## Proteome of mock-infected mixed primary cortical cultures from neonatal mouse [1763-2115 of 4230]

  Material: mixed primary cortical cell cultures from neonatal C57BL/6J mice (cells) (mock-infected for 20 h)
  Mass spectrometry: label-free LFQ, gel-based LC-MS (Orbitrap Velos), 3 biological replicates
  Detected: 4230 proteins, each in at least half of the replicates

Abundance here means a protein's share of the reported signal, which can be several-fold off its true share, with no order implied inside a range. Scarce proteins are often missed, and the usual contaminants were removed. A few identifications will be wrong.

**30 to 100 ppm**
gene	accession	name
Aarsd1	Q3THG9	Alanyl-tRNA editing protein Aarsd1
Abi1	Q8CBW3	Abl interactor 1
Acbd3	Q8BMP6	Golgi resident protein GCP60
Acp1	Q9D358	Low molecular weight phosphotyrosine protein phosphatase
Acp2	P24638	Lysosomal acid phosphatase
Actr1b	Q8R5C5	Beta-centractin
Acy1	Q99JW2	Aminoacylase-1
Add2	Q9QYB8	Beta-adducin
Adhfe1	Q8R0N6	Hydroxyacid-oxoacid transhydrogenase, mitochondrial
Adpgk	Q8VDL4	ADP-dependent glucokinase
Afdn	Q9QZQ1	Afadin
Agk	Q9ESW4	Acylglycerol kinase, mitochondrial
Akr1e2	Q9DCT1	1,5-anhydro-D-fructose reductase
Anapc5	Q8BTZ4	Anaphase-promoting complex subunit 5
Ap3b1	Q9Z1T1	AP-3 complex subunit beta-1
Ap3b2	Q9JME5	AP-3 complex subunit beta-2
Arhgap35	Q91YM2	Rho GTPase-activating protein 35
Arid1a	A2BH40	AT-rich interactive domain-containing protein 1A
Arrb1	Q8BWG8	Beta-arrestin-1
Atad3a	Q925I1	ATPase family AAA domain-containing protein 3A
Atp5pf	P97450	ATP synthase peripheral stalk subunit F6, mitochondrial
B2m	P01887	Beta-2-microglobulin
B3gat3	P58158	Galactosylgalactosylxylosylprotein 3-beta-glucuronosyltransferase 3
Bak1	O08734	Bcl-2 homologous antagonist/killer
Bckdha	P50136	2-oxoisovalerate dehydrogenase subunit alpha, mitochondrial
Bicd2	Q921C5	Protein bicaudal D homolog 2
Bola2	Q8BGS2	BolA-like protein 2
Bri3bp	Q8BXV2	BRI3-binding protein
Cacna2d1	O08532	Voltage-dependent calcium channel subunit alpha-2/delta-1
Cadps	Q80TJ1	Calcium-dependent secretion activator 1
Cbr4	Q91VT4	3-oxoacyl-[acyl-carrier-protein] reductase
Cbx5	Q61686	Chromobox protein homolog 5
Ccar1	Q8CH18	Cell division cycle and apoptosis regulator protein 1
Ccdc47	Q9D024	PAT complex subunit CCDC47
Cdc23	Q8BGZ4	Cell division cycle protein 23 homolog
Cdc42bpb	Q7TT50	Serine/threonine-protein kinase MRCK beta
Cdc5l	Q6A068	Cell division cycle 5-like protein
Cdipt	Q8VDP6	CDP-diacylglycerol--inositol 3-phosphatidyltransferase
Cep170	Q6A065	Centrosomal protein of 170 kDa
Chmp4b	Q9D8B3	Charged multivesicular body protein 4b
Clta	O08585	Clathrin light chain A
Clu	Q06890	Clusterin
Clybl	Q8R4N0	Citramalyl-CoA lyase, mitochondrial
Cnrip1	Q5M8N0	CB1 cannabinoid receptor-interacting protein 1
Commd9	Q8K2Q0	COMM domain-containing protein 9
Cpped1	Q8BFS6	Serine/threonine-protein phosphatase CPPED1
Cpsf7	Q8BTV2	Cleavage and polyadenylation specificity factor subunit 7
Cst3	P21460	Cystatin-C
Cyfip1	Q7TMB8	Cytoplasmic FMR1-interacting protein 1
Dazap1	Q9JII5	DAZ-associated protein 1
Dcaf7	P61963	DDB1- and CUL4-associated factor 7
Dlg2	Q91XM9	Disks large homolog 2
Dlgap4	B1AZP2	Disks large-associated protein 4
Dnph1	Q80VJ3	5-hydroxymethyl-dUMP N-hydrolase
Dpp7	Q9ET22	Dipeptidyl peptidase 2
Dtd1	Q9DD18	D-aminoacyl-tRNA deacylase 1
Dync1i1	O88485	Cytoplasmic dynein 1 intermediate chain 1
Eci2/Eci3	Q9WUR2	Enoyl-CoA delta isomerase 2
Eif3j1/Eif3j2	Q3UGC7	Eukaryotic translation initiation factor 3 subunit J-A
Elp3	Q9CZX0	Elongator complex protein 3
Emc3	Q99KI3	ER membrane protein complex subunit 3
Enoph1	Q8BGB7	Enolase-phosphatase E1
Fahd2a	Q3TC72	Oxaloacetate tautomerase Fahd2a, mitochondrial
Fam3c	Q91VU0	Protein FAM3C
Fcgbp	E9Q9C6	Mucin-2
Fech	P22315	Ferrochelatase, mitochondrial
Fuom	Q8R2K1	Fucose mutarotase
Fyco1	Q8VDC1	FYVE and coiled-coil domain-containing protein 1
Gabarapl2	P60521	Gamma-aminobutyric acid receptor-associated protein-like 2
Gatm	Q9D964	Glycine amidinotransferase, mitochondrial
Gbp6	L7N1X8	
Gfus	P23591	GDP-L-fucose synthase
Ghitm	Q91VC9	Growth hormone-inducible transmembrane protein
Glipr2	Q9CYL5	Golgi-associated plant pathogenesis-related protein 1
Glrx5	Q80Y14	Glutaredoxin-related protein 5, mitochondrial
Gmppb	Q8BTZ7	Mannose-1-phosphate guanylyltransferase catalytic subunit beta
Gpd1	P13707	Glycerol-3-phosphate dehydrogenase [NAD(+)], cytoplasmic
Gpr107	Q8BUV8	Protein GPR107
Gpt2	Q8BGT5	Alanine aminotransferase 2
Grcc10	O35127	Protein C10
Hagh	Q99KB8	Hydroxyacylglutathione hydrolase, mitochondrial
Hebp1	Q9R257	Heme-binding protein 1
Hectd1	Q69ZR2	E3 ubiquitin-protein ligase HECTD1
Hepacam	Q640R3	Hepatic and glial cell adhesion molecule
Hm13	Q9D8V0	Signal peptide peptidase
Irgm1	Q60766	Immunity-related GTPase family M protein 1
Isoc2a	P85094	Isochorismatase domain-containing protein 2A
Kifap3	P70188	Kinesin-associated protein 3
Lgalsl	Q8VED9	Galectin-related protein
Lrrc49	Q91YK0	Leucine-rich repeat-containing protein 49
Lsm12	Q9D0R8	Protein LSM12
Luc7l3	Q5SUF2	Luc7-like protein 3
Lypla2	Q9WTL7	Acyl-protein thioesterase 2
Lztfl1	Q9JHQ5	Leucine zipper transcription factor-like protein 1
Man2b2	O54782	Epididymis-specific alpha-mannosidase
Man2c1	Q91W89	Alpha-mannosidase 2C1
Map4k4/Mink1	P97820	Mitogen-activated protein kinase kinase kinase kinase 4
Marcksl1	P28667	MARCKS-related protein
Mecr	Q9DCS3	Enoyl-[acyl-carrier-protein] reductase, mitochondrial
Mob1a/Mob1b	Q921Y0	MOB kinase activator 1A
Mpdz	Q8VBX6	Multiple PDZ domain protein
Mras	O08989	Ras-related protein M-Ras
Mrpl13	Q9D1P0	Large ribosomal subunit protein uL13m
Mrps25	Q9D125	Small ribosomal subunit protein mS25
Mrps26	Q80ZS3	Small ribosomal subunit protein mS26
Mrps34	Q9JIK9	Small ribosomal subunit protein mS34
Msh2	P43247	DNA mismatch repair protein Msh2
Mtcl3	Q6NZL0	Microtubule cross-linking factor 3
Mtnd5	P03921	NADH-ubiquinone oxidoreductase chain 5
Mtrex	Q9CZU3	Exosome RNA helicase MTR4
Mtx1	P47802	Metaxin-1
Naaa	Q9D7V9	N-acylethanolamine-hydrolyzing acid amidase
Nampt	Q99KQ4	Nicotinamide phosphoribosyltransferase
Ncapd2	Q8K2Z4	Condensin complex subunit 1
Ndst1	Q3UHN9	Bifunctional heparan sulfate N-deacetylase/N-sulfotransferase 1
Nfib	P97863	Nuclear factor 1 B-type
Nmt2	O70311	Glycylpeptide N-tetradecanoyltransferase 2
Nrxn1	Q9CS84	Neurexin-1
Ntm	Q99PJ0	Neurotrimin
Nup205	B9EJ54	Nucleoporin 205
Nup93	Q8BJ71	Nuclear pore complex protein Nup93
Nxn	P97346	Nucleoredoxin
Osgep	Q8BWU5	tRNA N6-adenosine threonylcarbamoyltransferase
Pabpc4	Q91YZ8	Polyadenylate-binding protein
Pabpn1	Q8CCS6	Polyadenylate-binding protein 2
Pals2	Q9JLB0	Protein PALS2
Pcyt1a/Pcyt1b	P49586	Choline-phosphate cytidylyltransferase A
Pdcd10	Q8VE70	Programmed cell death protein 10
Pgp	Q8CHP8	Glycerol-3-phosphate phosphatase
Pigt	Q8BXQ2	GPI-anchor transamidase component PIGT
Plcd1	Q8R3B1	1-phosphatidylinositol 4,5-bisphosphate phosphodiesterase delta-1
Plcg1	Q62077	1-phosphatidylinositol 4,5-bisphosphate phosphodiesterase gamma-1
Pmvk	Q9D1G2	Phosphomevalonate kinase
Pnpt1	Q8K1R3	Polyribonucleotide nucleotidyltransferase 1, mitochondrial
Polr2c	P97760	DNA-directed RNA polymerase II subunit RPB3
Polr2g	P62488	DNA-directed RNA polymerase II subunit RPB7
Ppp1r21	Q3TDD9	Protein phosphatase 1 regulatory subunit 21
Ppp4c	P97470	Serine/threonine-protein phosphatase 4 catalytic subunit
Praf2	Q9JIG8	PRA1 family protein 2
Prkacb	P68181	cAMP-dependent protein kinase catalytic subunit beta
Prpf6	Q91YR7	Pre-mRNA-processing factor 6
Psme4	Q5SSW2	Proteasome activator complex subunit 4
Pter	Q60866	N-acetyltaurine hydrolase
Ranbp2	Q9ERU9	E3 SUMO-protein ligase RanBP2
Rbm12	Q8R4X3	RNA-binding protein 12
Rhot1	Q8BG51	Mitochondrial Rho GTPase 1
Rpl29	P47915	Large ribosomal subunit protein eL29
Rprd1b	Q9CSU0	Regulation of nuclear pre-mRNA domain-containing protein 1B
Rps27	Q6ZWU9	Small ribosomal subunit protein eS27
Scpep1	Q920A5	Retinoid-inducible serine carboxypeptidase
Sdcbp	O08992	Syntenin-1
Sec13	Q9D1M0	Protein SEC13 homolog
Sec61b	Q9CQS8	Protein transport protein Sec61 subunit beta
Sec63	Q8VHE0	Translocation protein SEC63 homolog
Septin6	Q9R1T4	Septin-6
Shroom2	A2ALU4	Protein Shroom2
Skic8	Q9ERF3	Superkiller complex protein 8
Slc4a4	O88343	Electrogenic sodium bicarbonate cotransporter 1
Slc7a5	Q9Z127	Large neutral amino acids transporter small subunit 1
Smap1	Q91VZ6	Stromal membrane-associated protein 1
Snap91	Q61548	Clathrin coat assembly protein AP180
Snta1	Q61234	Alpha-1-syntrophin
Sorbs2	Q3UTJ2	Sorbin and SH3 domain-containing protein 2
Src	P05480	Proto-oncogene tyrosine-protein kinase Src
Srrt	Q99MR6	Serrate RNA effector molecule homolog
Srsf5	O35326	Serine/arginine-rich splicing factor 5
Strn4	P58404	Striatin-4
Tbl2	Q9R099	Transducin beta-like protein 2
Tecr	Q9CY27	Very-long-chain enoyl-CoA reductase
Tgm2	P21981	Protein-glutamine gamma-glutamyltransferase 2
Tmco1	Q921L3	Calcium load-activated calcium channel
Tmem256	Q5F285	Transmembrane protein 256
Tom1	O88746	Target of Myb1 membrane trafficking protein
Tpmt	O55060	Thiopurine S-methyltransferase
Tsfm	Q9CZR8	Elongation factor Ts, mitochondrial
Ube2v1	Q9CZY3	Ubiquitin-conjugating enzyme E2 variant 1
Umps	P13439	Uridine 5'-monophosphate synthase
Uqcrq	Q9CQ69	Cytochrome b-c1 complex subunit 8
Vma21	Q78T54	Vacuolar ATPase assembly integral membrane protein Vma21
Vps25	Q9CQ80	Vacuolar protein-sorting-associated protein 25
Vti1b	O88384	Vesicle transport through interaction with t-SNAREs homolog 1B

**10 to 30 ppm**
gene	accession	protein_name
Abhd10	Q6PE15	Palmitoyl-protein thioesterase ABHD10, mitochondrial
Abhd11	Q8K4F5	sn-1-specific diacylglycerol lipase ABHD11
Acin1	Q9JIX8	Apoptotic chromatin condensation inducer in the nucleus
Acot9/Acot10	Q9R0X4	Acyl-coenzyme A thioesterase 9, mitochondrial
Ada	P03958	Adenosine deaminase
Add3	Q9QYB5	Gamma-adducin
Adrm1	Q9JKV1	Proteasomal ubiquitin receptor ADRM1
Akap9	Q70FJ1	A-kinase anchor protein 9
Alg2	Q9DBE8	Alpha-1,3/1,6-mannosyltransferase ALG2
Ap2s1	P62743	AP-2 complex subunit sigma
Ap3m1	Q9JKC8	AP-3 complex subunit mu-1
Arf2	Q8BSL7	ADP-ribosylation factor 2
Arf6	P62331	ADP-ribosylation factor 6
Arl1	P61211	ADP-ribosylation factor-like protein 1
Asph	Q8BSY0	Aspartyl/asparaginyl beta-hydroxylase
Atad1	Q9D5T0	Outer mitochondrial transmembrane helix translocase
Atp6v1f	Q9D1K2	V-type proton ATPase subunit F
Baz1b	Q9Z277	Tyrosine-protein kinase BAZ1B
Cadm2	Q8BLQ9	Cell adhesion molecule 2
Camk2g	Q923T9	Calcium/calmodulin-dependent protein kinase type II subunit gamma
Cbs	Q91WT9	Cystathionine beta-synthase
Ccdc6	D3YZP9	Coiled-coil domain-containing protein 6
Chchd6	Q91VN4	MICOS complex subunit Mic25
Chmp1a	Q921W0	Charged multivesicular body protein 1a
Clip1	Q922J3	CAP-Gly domain-containing linker protein 1
Cnbp	P53996	CCHC-type zinc finger nucleic acid binding protein
Cnot9	Q9JKY0	CCR4-NOT transcription complex subunit 9
Coa7	Q921H9	Cytochrome c oxidase assembly factor 7
Commd7	Q8BG94	COMM domain-containing protein 7
Crip2	Q9DCT8	Cysteine-rich protein 2
Ctbp2	P56546	C-terminal-binding protein 2
Ctsc	P97821	Dipeptidyl peptidase 1
Ctsl	P06797	Procathepsin L
Cul2	Q9D4H8	Cullin-2
Cuta	Q9CQ89	Protein CutA
Cyria	Q8BHZ0	CYFIP-related Rac1 interactor A
Dclk2	Q6PGN3	Serine/threonine-protein kinase DCLK2
Dcun1d1	Q9QZ73	DCN1-like protein 1
Dhrs7b	Q99J47	Dehydrogenase/reductase SDR family member 7B
Dhx36	Q8VHK9	ATP-dependent DNA/RNA helicase DHX36
Dip2b	Q3UH60	Disco-interacting protein 2 homolog B
Dlg3	P70175	Disks large homolog 3
Dmd	P11531	Dystrophin
Dnajb4	Q9D832	DnaJ homolog subfamily B member 4
Dnm1	P39053	Dynamin-1
Dynlt1	P51807	Dynein light chain Tctex-type 1
Edc4	Q3UJB9	Enhancer of mRNA-decapping protein 4
Eef1e1	Q9D1M4	Eukaryotic translation elongation factor 1 epsilon-1
Elavl4	Q61701	ELAV-like protein 4
Eny2	Q9JIX0	Transcription and mRNA export factor ENY2
Epb41l3	Q9WV92	Band 4.1-like protein 3
Ermp1	Q3UVK0	Endoplasmic reticulum metallopeptidase 1
Fkbp8	O35465	Peptidyl-prolyl cis-trans isomerase FKBP8
Galk1	Q9R0N0	Galactokinase
Gbp2	Q9Z0E6	Guanylate-binding protein 2
Gbp3	Q61107	Guanylate-binding protein 3
Ggh	Q9Z0L8	Gamma-glutamyl hydrolase
Ggt7	Q99JP7	Glutathione hydrolase 7
Gnpda1	O88958	Glucosamine-6-phosphate deaminase 1
Golga2	Q921M4	Golgin subfamily A member 2
Gstm2	P15626	Glutathione S-transferase Mu 2
Gstm7	Q80W21	Glutathione S-transferase Mu 7
Hexa	P29416	Beta-hexosaminidase subunit alpha
Hsd17b11	Q9EQ06	Estradiol 17-beta-dehydrogenase 11
Htatsf1	Q8BGC0	17S U2 SnRNP complex component HTATSF1
Irgq	Q8VIM9	Immunity-related GTPase family Q protein
Isg15	Q64339	Ubiquitin-like protein ISG15
Islr2	Q5RKR3	Immunoglobulin superfamily containing leucine-rich repeat protein 2
Itgb8	Q0VBD0	Integrin beta-8
Itsn1	Q9Z0R4	Intersectin-1
Kalrn	A2CG49	Kalirin
Kct2	Q8K201	Keratinocyte-associated transmembrane protein 2
Kctd5	Q8VC57	BTB/POZ domain-containing protein KCTD5
Kifbp	Q6ZPU9	KIF-binding protein
Lcp1	Q61233	Plastin-2
Lonp2	Q9DBN5	Lon protease homolog 2, peroxisomal
Lsm4	Q9QXA5	U6 snRNA-associated Sm-like protein LSm4
Man2b1	O09159	Lysosomal alpha-mannosidase
Map1s	Q8C052	Microtubule-associated protein 1S
Map2k2	Q63932	Dual specificity mitogen-activated protein kinase kinase 2
Memo1	Q91VH6	Protein MEMO1
Mest	Q07646	Mesoderm-specific transcript protein
Mpi	Q924M7	Mannose-6-phosphate isomerase
Mpped2	Q9CZJ0	Metallophosphoesterase MPPED2
Mrpl28	Q9D1B9	Large ribosomal subunit protein bL28m
Msi1	Q61474	RNA-binding protein Musashi homolog 1
Mvd	Q99JF5	Diphosphomevalonate decarboxylase
Mvp	Q9EQK5	Major vault protein
Naa10	Q9QY36	N-alpha-acetyltransferase 10
Nagk	Q9QZ08	N-acetyl-D-glucosamine kinase
Ncdn	Q9Z0E0	Neurochondrin
Ndufaf7	Q9CWG8	Protein arginine methyltransferase NDUFAF7, mitochondrial
Nenf	Q9CQ45	Neudesin
Nup133	Q8R0G9	Nuclear pore complex protein Nup133
Osbpl1a	Q91XL9	Oxysterol-binding protein-related protein 1
Ostf1	Q62422	Osteoclast-stimulating factor 1
Pacsin2	Q9WVE8	Protein kinase C and casein kinase substrate in neurons protein 2
Paip1	D3Z3J6	Polyadenylate-binding protein-interacting protein 1
Pam16	Q9CQV1	Mitochondrial import inner membrane translocase subunit TIM16
Parp3	Q3ULW8	Protein mono-ADP-ribosyltransferase PARP3
Parva	Q9EPC1	Alpha-parvin
Pbx1	P41778	Pre-B-cell leukemia transcription factor 1
Pdcd6	P12815	Programmed cell death protein 6
Pdlim4	P70271	PDZ and LIM domain protein 4
Pex19	Q8VCI5	Peroxisomal biogenesis factor 19
Pin4	Q9CWW6	Peptidyl-prolyl cis-trans isomerase NIMA-interacting 4
Pitpnc1	Q8K4R4	Cytoplasmic phosphatidylinositol transfer protein 1
Plcb3	P51432	1-phosphatidylinositol 4,5-bisphosphate phosphodiesterase beta-3
Plrg1	Q922V4	Pleiotropic regulator 1
Plxna2	P70207	Plexin-A2
Plxnb1	Q8CJH3	Plexin-B1
Poglut1	Q8BYB9	Protein O-glucosyltransferase 1
Ppif	Q99KR7	Peptidyl-prolyl cis-trans isomerase F, mitochondrial
Ppp3r1	Q63810	Calcineurin subunit B type 1
Prex1	Q69ZK0	Phosphatidylinositol 3,4,5-trisphosphate-dependent Rac exchanger 1 protein
Prp4k	Q61136	Serine/threonine-protein kinase PRP4 homolog
Prps1	Q9D7G0	Ribose-phosphate pyrophosphokinase 1
Ptgr2	Q8VDQ1	Prostaglandin reductase 2
Pts	Q9R1Z7	6-pyruvoyl tetrahydrobiopterin synthase
Rab9a	Q9R0M6	Ras-related protein Rab-9A
Rabggta	Q9JHK4	Geranylgeranyl transferase type-2 subunit alpha
Rac3	P60764	Ras-related C3 botulinum toxin substrate 3
Rad50	P70388	DNA repair protein RAD50
Rap2b	P61226	Ras-related protein Rap-2b
Rnps1	Q99M28	RNA-binding protein with serine-rich domain 1
Rps5	P97461	Small ribosomal subunit protein uS7
RtcA	Q9D7H3	RNA 3'-terminal phosphate cyclase
S100a10	P08207	Protein S100-A10
Sap18	O55128	Histone deacetylase complex subunit SAP18
Sec14l2	Q99J08	SEC14-like protein 2
Sec24d	Q6NXL1	SEC24 homolog D, COPII coat complex component
Selenof	Q9ERR7	Selenoprotein F
Sez6l2	Q4V9Z5	Seizure 6-like protein 2
Sf3b6	P59708	Splicing factor 3B subunit 6
Slc32a1	O35633	Vesicular inhibitory amino acid transporter
Snca	O55042	Alpha-synuclein
Snx2	Q9CWK8	Sorting nexin-2
Sort1	Q6PHU5	Sortilin
Spag9	Q58A65	C-Jun-amino-terminal kinase-interacting protein 4
Sqor	Q9R112	Sulfide:quinone oxidoreductase, mitochondrial
Srpk2	O54781	SRSF protein kinase 2
Ssbp1	Q9CYR0	Single-stranded DNA-binding protein, mitochondrial
Stat1	P42225	Signal transducer and activator of transcription 1
Steap4	Q923B6	Metalloreductase STEAP4
Stub1	Q9WUD1	E3 ubiquitin-protein ligase CHIP
Syne2	Q6ZWQ0	Nesprin-2
Tango2	P54797	Transport and Golgi organization 2 homolog
Tbcd	Q8BYA0	Tubulin-specific chaperone D
Tbl1xr1	Q8BHJ5	F-box-like/WD repeat-containing protein TBL1XR1
Thoc2	B1AZI6	THO complex subunit 2
Tmem11	Q8BK08	Transmembrane protein 11, mitochondrial
Tmem165	P52875	Putative divalent cation/proton antiporter TMEM165
Tmem35a	Q9D328	Novel acetylcholine receptor chaperone
Tmem87a	Q8BXN9	Transmembrane protein 87A
Top2a	Q01320	DNA topoisomerase 2-alpha
Trappc6b	Q9D289	Trafficking protein particle complex subunit 6B
Trip12	G5E870	E3 ubiquitin-protein ligase TRIP12
Trmt112	Q9DCG9	Multifunctional methyltransferase subunit TRM112-like protein
Ttn	A2ASS6	Titin
Ttyh3	Q6P5F7	Protein tweety homolog 3
Tubb6	Q922F4	Tubulin beta-6 chain
Ube2o	Q6ZPJ3	(E3-independent) E2 ubiquitin-conjugating enzyme UBE2O
Ube2r2	Q6ZWZ2	Ubiquitin-conjugating enzyme E2 R2
Ube3a	O08759	Ubiquitin-protein ligase E3A
Ubqln1	Q8R317	Ubiquilin-1
Uchl5	Q9WUP7	Ubiquitin carboxyl-terminal hydrolase isozyme L5
Usp4	P35123	Ubiquitin carboxyl-terminal hydrolase 4
Usp8	Q80U87	Ubiquitin carboxyl-terminal hydrolase 8
Vps28	Q9D1C8	Vacuolar protein sorting-associated protein 28 homolog
Wdr47	Q8CGF6	WD repeat-containing protein 47
Zbtb20	Q8K0L9	Zinc finger and BTB domain-containing protein 20
Zfp947	Q8BIQ6	Predicted gene, EG210853